Title: Sus scrofa CCDC186 (Coiled-coil domain containing 186) [F1S5H4]

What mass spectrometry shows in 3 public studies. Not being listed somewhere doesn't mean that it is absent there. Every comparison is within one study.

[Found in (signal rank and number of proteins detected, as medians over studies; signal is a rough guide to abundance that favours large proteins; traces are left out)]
* pancreatic ductal organoids; #1000 of 8300 (1 study)
* anterior pituitary cells; #2000 of 6400 (1 study)
* endometrium; #3400 of 5100 (1 study)